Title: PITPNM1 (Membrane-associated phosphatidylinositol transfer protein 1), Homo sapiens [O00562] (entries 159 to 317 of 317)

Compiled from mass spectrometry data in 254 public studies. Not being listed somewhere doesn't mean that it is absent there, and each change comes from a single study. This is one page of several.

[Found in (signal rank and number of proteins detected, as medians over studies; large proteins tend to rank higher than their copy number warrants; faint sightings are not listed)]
- soleus muscle: rank 4000 of 5800 (1 study)
- differentiated neural progenitor cells: rank 4100 of 5900 (1 study)
- organotypic epidermis: rank 4400 of 6700 (1 study)
- ovarian tumor: rank 4700 of 7700 (2 studies, 4100 to 5300)
- embryonic stem cells: rank 5200 of 9300 (2 studies, 4200 to 6200)
- SUM159PT cells: rank 4300 of 6400 (1 study)
- transplanted colon organoids: rank 4400 of 6700 (1 study)
- JJN-3 cells: rank 5000 of 8400 (1 study)
- TEX cells: rank 4400 of 6800 (1 study)
- THP-1 macrophages (Homo sapiens with Vaccinia virus): rank 4600 of 7200 (1 study)
- THP-1 macrophages: rank 4600 of 7100 (1 study)
- Calu-3 cells (Homo sapiens with Severe acute respiratory syndrome coronavirus 2): rank 4700 of 7400 (1 study)
- A549 cells (Homo sapiens with Simian adenovirus Y25 with Severe acute respiratory syndrome coronavirus 2): rank 4400 of 6400 (1 study)
- HFFF2 cells: rank 4500 of 6700 (1 study)
- iPSC-derived astrocytes (Homo sapiens with JC polyomavirus): rank 4800 of 7600 (1 study)
- hTERT RPE-1 cells: rank 4800 of 7800 (2 studies, 4400 to 5300)
- placenta barrier model: rank 4600 of 7000 (1 study)
- LNCaP cells: rank 5200 of 8800 (1 study)
- SK-MEL-2 cells: rank 4900 of 8000 (1 study)
- colon goblet cells: rank 4500 of 6800 (1 study)
- enteroids: rank 4400 of 6300 (1 study)
- Ewing sarcoma cells: rank 4800 of 7300 (1 study)
- RKO cells: rank 4800 of 7300 (1 study)
- liver metastasis: rank 4700 of 7000 (1 study)
- MDA-MB-468 cells: rank 5900 of 11000 (1 study)
- MCF7 cells: rank 5200 of 8300 (3 studies, 3700 to 5200)
- DAOY cells: rank 4800 of 7000 (1 study)
- GSC456 glioblastoma stem cells: rank 4800 of 7000 (1 study)
- MAST109 cells: rank 5300 of 8700 (1 study)
- fibroblasts (Homo sapiens with Human betaherpesvirus 5): rank 4800 of 6900 (1 study)
- HEK293 cells: rank 5500 of 9000 (3 studies, 2100 to 6500)
- T-ALL cells: rank 5000 of 7500 (1 study)
- BT-549 cells: rank 4900 of 7000 (1 study)
- mammary xenograft tumor (Homo sapiens with Mus musculus): rank 5300 of 8100 (1 study)
- prostate cancer cells: rank 5800 of 9600 (1 study)
- pancreatic tumor: rank 5400 of 8200 (2 studies, 4800 to 6000)
- blood outgrowth endothelial cells: rank 5500 of 8300 (1 study)
- Mast97 cells: rank 5600 of 8700 (1 study)
- OPM-2 cells: rank 5500 of 8100 (1 study)
- SH-SY5Y cells: rank 5800 of 9000 (6 studies, 1000 to 6300)
- NCI-H660 cells: rank 6000 of 9500 (1 study)
- lymphoma cell lines: rank 6000 of 9100 (1 study)
- HepG2 cells: rank 6000 of 8900 (2 studies, 5700 to 6300)
- 1321N1 cells: rank 6800 of 11000 (1 study)

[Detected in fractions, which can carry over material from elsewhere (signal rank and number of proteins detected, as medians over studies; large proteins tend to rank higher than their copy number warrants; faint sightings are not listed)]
- angular gyrus, sarkosyl-insoluble fraction: rank 420 of 7500 (1 study)
- cerebral cortex, synaptoneurosomes: rank 1600 of 5400 (1 study)

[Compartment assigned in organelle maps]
- cytosol: HEK293 cells, SGBS preadipocytes

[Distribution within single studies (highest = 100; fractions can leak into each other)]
- HCC1419 cells 100, HCC1143 cells 24, CAL-51 cells 23, BT-20 cells 21, down to MCF7 cells 13
- TALL-104 cells 100, CCRF-HSB-2 cells 89, COG-LL-355h cells 68, P12-ICHIKAWA cells 61, down to TANOUE cells 16
- SNU-387 cells 100, Huh7 cells 29, SNU-182 cells 25, HLF cells 22, down to HuH-1 cells 1
- NCI-H1975 cells 100, NCI-H2030 cells 67, SK-MEL-147 cells 33, MCF7 cells 17, down to SK-MEL-2 cells 10
- KURAMOCHI cells 100, SK-OV-3 cells 80, CaOV3 cells 53, OVSAHO cells 53, down to A2780 cells 27

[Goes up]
- bleomycin (60 ug/mL, 72 h) vs DMSO control — human A549 lung adenocarcinoma cells — 1.5× (n=5)
- cisplatin vs dimethylformamide vehicle — human A549 lung carcinoma cells — 1.6× (n=5)
- day 43 vs day 0 of differentiation — human cerebral organoids derived from stem cells — 1.7× (n=4)
- day 70 vs day 0 of differentiation — human cerebral organoids derived from stem cells — 2.1× (n=4)
- day 120 vs day 0 of differentiation — human cerebral organoids derived from stem cells — 2.3× (n=4)
- differentiated cells vs stem cells — differentiated epithelial cells of human colon organoids grown in vitro vs stem cells of human colon organoids grown in vitro — 1.6× (n=3)
- cortical organoids (IDMA medium) vs undifferentiated iPSCs — 10-week cortical organoids differentiated from human induced pluripotent stem cells vs human induced pluripotent stem cells (UCLiOO017-A-1 line) — 2.9× (n=3)
- cortical organoids (BrainPhys medium) vs undifferentiated iPSCs — 10-week cortical organoids differentiated from human induced pluripotent stem cells vs human induced pluripotent stem cells (UCLiOO017-A-1 line) — 3.3× (n=3)
- 30 days of differentiation vs undifferentiated stem cells — human neocortex-derived neuroepithelial stem cell cultures — 11× (n=3)
- 60 days of differentiation vs undifferentiated stem cells — human neocortex-derived neuroepithelial stem cell cultures — 6.8× (n=3)
- 90 days of differentiation vs undifferentiated stem cells — human neocortex-derived neuroepithelial stem cell cultures — 5.8× (n=3)
- 120 days of differentiation vs undifferentiated stem cells — human neocortex-derived neuroepithelial stem cell cultures — 4.9× (n=2)
- embryoid bodies vs iPSCs — embryoid bodies differentiated from human hi12 iPSCs vs human hi12 induced pluripotent stem cells — 1.9× (n=3)
- embryoid body differentiation vs undifferentiated stem cells — embryoid bodies differentiated from human H9 embryonic stem cells vs human H9 embryonic stem cells — 1.6× (n=3)
- ATP5F1B knockout vs wild type — human HEK293 cells — quantified only in ATP5F1B KO (n=3)
- chronic heat stress 39 °C for 4 days vs 37 °C, wild type — human HEK293T cells — 1.7× (n=3)
- chronic heat stress 39 °C for 4 days vs 37 °C, Hsp90α knockout — human HEK293T cells — 2.3× (n=3)
- chronic heat stress 39 °C for 4 days vs 37 °C, Hsp90β knockout — human HEK293T cells — 1.8× (n=3)
- serum starvation (0.01% FBS, 1 day) vs complete medium — proliferative early-passage human IMR90 lung fibroblasts — 1.5× (n=3)
- induced hepatocytes vs iPSCs, both control — induced hepatocytes differentiated from human iPSCs in culture vs human induced pluripotent stem cells — 1.9× (n=5)
- Ngn2-induced neurons (18 days) vs hiPSCs — human hiPSC-derived Ngn2-induced neurons vs human hiPSCs — 4.7× (n=2)
- day 15 vs day 9 of differentiation — human iPSC-derived NGN2-induced glial-free excitatory neurons (igNeurons) differentiated from iPSCs — 1.6× (n=3)
- day 7 of neuronal induction vs undifferentiated iPSCs — human iPSC-derived cells carrying doxycycline-inducible NGN2, cultured feeder-free — 9.8× (n=3)
- day 14 of neuronal induction vs undifferentiated iPSCs — human iPSC-derived cells carrying doxycycline-inducible NGN2, cultured feeder-free — 16× (n=3)
- day 17 of differentiation vs day 0 — human induced pluripotent stem cells differentiated into keratinocytes in culture — 1.6× (n=5)
- day 7 of neuronal differentiation vs undifferentiated iPSCs — human KOLF2.1J iPSCs differentiated into neurons in culture — 2.3× (n=5)
- day 10 of neuronal differentiation vs undifferentiated iPSCs — human KOLF2.1J iPSCs differentiated into neurons in culture — 2.7× (n=5)
- day 14 of neuronal differentiation vs undifferentiated iPSCs — human KOLF2.1J iPSCs differentiated into neurons in culture — 4.2× (n=5)
- day 21 of neuronal differentiation vs undifferentiated iPSCs — human KOLF2.1J iPSCs differentiated into neurons in culture — 4.9× (n=5)
- day 28 of neuronal differentiation vs undifferentiated iPSCs — human KOLF2.1J iPSCs differentiated into neurons in culture — 5.6× (n=5)
- day 9 of differentiation vs day 0 iPSCs — human Ff-I01 iPSCs differentiated into hepatocyte-like cells in 2D culture — 1.5× (n=3)
- day 21 of differentiation vs day 0 iPSCs — human Ff-I01 iPSCs differentiated into hepatocyte-like cells in 2D culture — 2.8× (n=3)
- apical-out suspension culture vs Matrigel culture, both in differentiation medium for 6 days — human jejunal enteroids derived from adult stem cells — 4.9× (n=4)
- pitavastatin (24 h) vs DMSO, in BRAF-inhibitor resistant cells — human K029A melanoma cells — 1.3× (n=3)
- chronic BRAF-inhibitor resistant vs parental, both DMSO-treated — human K029A melanoma cells — 1.7× (n=3)
- day 15 of differentiation vs day 0, wild type — human LUHMES cells differentiated towards neurons in culture — quantified only in WT day 15 (n=3)
- palbociclib (7 days) vs DMSO, in serum-containing medium — human MDA-MB-231 breast cancer cells — 1.5× (n=2)
- palbociclib (7 days) vs DMSO, serum-free medium for the last 24 h — human MDA-MB-231 breast cancer cells — 1.4× (n=3)
- 500 nM brequinar (7 days) vs DMSO — human PaTu-8902 pancreatic cancer cells — 1.3× (n=3)
- 5 uM brequinar (24 h) vs DMSO — human PaTu-8988T pancreatic cancer cells — 1.3× (n=3)
- PC3 prostate cancer cells vs benign RWPE-1 cells, both in MEM — human PC3 prostate cancer cells vs human RWPE-1 benign prostate epithelial cells — 1.9× (n=3)
- day 3 vs day 0 of neuronal induction, 2D culture — human ReNcell neural stem cells differentiated into neurons — 1.5× (n=2)
- day 8 vs day 0 of neuronal induction, 2D culture — human ReNcell neural stem cells differentiated into neurons — 1.7× (n=2)
- palbociclib 6 days vs 2 days — human RPE1 cells arrested in G1 with palbociclib — 1.3× (n=3)
- CTCF degradation by IAA (48 h) vs untreated — human SEM B-cell acute lymphoblastic leukemia cells carrying an auxin-inducible degron on CTCF — 1.4× (n=3)
- differentiation for 10 days vs undifferentiated, wild type — human SH-SY5Y neuroblastoma cells — 1.6× (n=3)
- acidic pH 6.4 vs pH 7.4, both in hypoxia — human SW1222 colorectal cancer cells — 1.8× (n=3)
- EL133 vs DMSO — human U2OS cells — 1.5× (n=4)
- aging vs control — human WI-38 fibroblast cells — 1.7×

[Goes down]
- riboflavin-deficient vs 1 µM riboflavin medium, 144 h — human A375 melanoma cells — 1.7× (n=5)
- EBV infection (2 days) vs uninfected — primary B cells isolated from human peripheral blood and cultured — 1.6× (n=3)
- EBV infection (4 days) vs uninfected — primary B cells isolated from human peripheral blood and cultured — 2.8× (n=3)
- EBV infection (7 days) vs uninfected — primary B cells isolated from human peripheral blood and cultured — 3.4× (n=3)
- EBV infection (14 days) vs uninfected — primary B cells isolated from human peripheral blood and cultured — 3.1× (n=3)
- EBV infection (28 days) vs uninfected — primary B cells isolated from human peripheral blood and cultured — 2.9× (n=3)
- covalent PIN1 inhibitor CL41 vs DMSO — cultured human cells — 1.5× (n=2)
- STIL vs FOXJ1-negative epithelium — laser-microdissected epithelial cells from human fallopian tube lesions and high-grade serous carcinoma — 2.1× (n=8)
- invasive carcinoma vs FOXJ1-negative epithelium — laser-microdissected epithelial cells from human fallopian tube lesions and high-grade serous carcinoma — 2.7× (n=6)
- BRG1 knockout after 8 months vs early time point — human HCT116 colorectal cancer cells — 1.4× (n=2)
- MLN4924 (2 µM, 24 h) vs DMSO — human HEK293T cells — 1.6× (n=3)
- Inflachromene (5 days) vs untreated — proliferative early-passage human IMR90 lung fibroblasts — 1.5× (n=3)
- day 2 vs day 0 of neuronal differentiation — H9 human embryonic stem cells differentiating into induced neurons by NGN2 induction — 1.4× (n=2)
- day 4 vs day 0 of neuronal differentiation — H9 human embryonic stem cells differentiating into induced neurons by NGN2 induction — 2× (n=2)
- day 6 vs day 0 of neuronal differentiation — H9 human embryonic stem cells differentiating into induced neurons by NGN2 induction — 1.8× (n=2)
- day 8 vs day 0 of neuronal differentiation — H9 human embryonic stem cells differentiating into induced neurons by NGN2 induction — 1.7× (n=2); this study has 2 more such comparisons
- iPSC 201B7 vs parental dermal fibroblasts — human induced pluripotent stem cells 201B7 vs human dermal fibroblasts HDF1388 in culture — 1.6× (n=3)
- large cell neuroendocrine carcinoma vs adenocarcinoma — early-stage non-small cell lung cancer tumours — 1.3× (n=10)
- CAF-induced MDSC vs immature dendritic cells — monocyte-derived myeloid cells from healthy human blood donors — 2.3× (n=3)
- 10 µM TBBPA vs DMSO (8 days) — in vitro differentiated human SGBS adipocytes — 1.6× (n=4)
- 10 µM TCBPA vs DMSO (8 days) — in vitro differentiated human SGBS adipocytes — 1.5× (n=4)
- reconditioning with whole blood vs decellularized — tissue-engineered human veins — 1.3× (n=15)

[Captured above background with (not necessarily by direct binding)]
- 3xFLAG-AMBRA1 pull-down vs 3xFLAG alone — anti-FLAG pull-downs from human CHLA-06 atypical teratoid rhabdoid tumor cells — quantified only in CHLA06 AMBRA1 (n=5)
- 3xFLAG-AMBRA1 pull-down vs 3xFLAG alone — anti-FLAG pull-downs from human CHLA-266 atypical teratoid rhabdoid tumor cells — quantified only in CHLA266 AMBRA1 (n=5)
- His-VAPA pull-down vs His-GFP alone — His-tag pull-downs from cultured human cells — 8.4× (n=4)
- V5-MOSPD2 pull-down vs untagged control pull-down — anti-V5 nanobody pull-downs from Toxoplasma gondii ME49-infected human foreskin fibroblasts — quantified only in V5-MOSPD2 bait (n=2)
- anti-Protrudin immunoprecipitation vs no-antibody control — immunoprecipitates from DSP-crosslinked human HCT116 cells — quantified only in Protrudin IP (n=3)

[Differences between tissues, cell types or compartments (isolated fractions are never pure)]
- FOXJ1-positive vs FOXJ1-negative epithelium — laser-microdissected epithelial cells from human fallopian tube lesions and high-grade serous carcinoma — 2.5× higher (n=25)
- foreskin fibroblasts vs H9 embryonic stem cells — Homo sapiens — 1.3× higher (n=3)
- KURAMOCHI vs NIHOVCAR3 cells — Homo sapiens — quantified only in KURAMOCHI (n=6)
- KURAMOCHI vs CAOV3 cells — Homo sapiens — 1.6× higher (n=6)
- islets vs exocrine tissue, non-pregnant — Homo sapiens — 2.5× higher (n=6)

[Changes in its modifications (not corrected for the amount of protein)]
- S1235 and/or S1242 phosphorylation (O00562): vvDD-IL2 vaccinia virus infection vs mock — human PANC-1 pancreatic carcinoma cells — 3.3× higher (n=4)
- S300 phosphorylation (O00562): 10% serum (10 min) vs untreated — human BT-474 cells — 1.8× lower (n=4)
- S300 phosphorylation (O00562): 10% serum (10 min) vs untreated — human cardiac myocytes (HCM) in culture — 2.2× lower (n=4)
- S300 phosphorylation (O00562): 10% serum (10 min) vs untreated — human DLD-1 cells — 2.3× lower (n=4)
- S300 phosphorylation (O00562): 10% serum (10 min) vs untreated — human ML-1 cells — 2× lower (n=4)
- S300 phosphorylation (O00562): DYRK1B-SFB overexpression (doxycycline, 36 h) vs DYRK1B control line — human RPE1 epithelial cells — 1.4× lower (n=2)
- S300 phosphorylation (O00562): DYRK1A(WT)-SFB overexpression vs parental — human RPE-1 retinal pigment epithelial cells — 1.5× lower (n=4)
- S304 phosphorylation (O00562): vvDD-IL2 vaccinia virus infection vs mock — human PANC-1 pancreatic carcinoma cells — 1.4× higher (n=4)
- S373 phosphorylation (O00562): CRP-XL (10 µg/ml, 5 min) vs resting — washed blood platelets from healthy adult volunteers — 2.9× lower (n=5)
- S373 phosphorylation (O00562): 10% serum (10 min) vs untreated — human DLD-1 cells — 11× lower (n=4)
- S373 phosphorylation (O00562): USP7 inhibitor (2 h) vs untreated — human retinal pigment epithelial cells — 1.3× lower (n=3)
- S373 phosphorylation (O00562): okadaic acid vs untreated — human retinal pigment epithelial cells — 1.6× lower (n=3)
- S593 phosphorylation (O00562): M2a (M-CSF, then IL-4 and IL-13) vs M1 (GM-CSF, then LPS and IFN-γ) — primary human monocyte-derived macrophages differentiated in vitro from blood CD14+ monocytes — 5.9× lower (n=4)
- S593 phosphorylation (O00562): 8 days vs 0 min of differentiation — human pluripotent stem cells differentiating into cerebral organoids — 1.6× higher (n=4)
- S593 and/or S600 phosphorylation (O00562): vvDD-IL2 vaccinia virus infection vs mock — human PANC-1 pancreatic carcinoma cells — 1.5× higher (n=4)
- S600 phosphorylation (O00562): 10% serum (10 min) vs untreated — human cardiac myocytes (HCM) in culture — 4.4× higher (n=4)
- S600 phosphorylation (O00562): 10% serum (10 min) vs untreated — human ML-1 cells — 3× higher (n=4)
- S621 phosphorylation (O00562): 10% serum (10 min) vs untreated — human cardiac myocytes (HCM) in culture — 2.7× lower (n=4)
- S621 phosphorylation (O00562): 10% serum (10 min) vs untreated — human HaCaT cells — 1.6× lower (n=4)
- S621 phosphorylation (O00562): additional 10% serum (10 min) vs untreated — human SU-DHL-4 cells — 2.9× lower (n=4)
- S664 phosphorylation (O00562): 10% serum (10 min) vs untreated — human HaCaT cells — 2.2× higher (n=4)
- S896 phosphorylation (O00562): DYRK1A(WT)-SFB overexpression vs parental — human RPE-1 retinal pigment epithelial cells — 2.3× lower (n=4)
- S896 phosphorylation (O00562): kinase-dead DYRK1A(K188R)-SFB vs wild-type DYRK1A-SFB overexpression — human RPE-1 retinal pigment epithelial cells — 2.1× higher (n=4)
- T1223 phosphorylation (O00562): DYRK1A(WT)-SFB overexpression vs parental — human RPE-1 retinal pigment epithelial cells — 1.4× lower (n=4)
- Y1192 phosphorylation (O00562): DYRK1B-SFB overexpression (doxycycline, 36 h) vs DYRK1B control line — human RPE1 epithelial cells — 2.6× higher (n=2)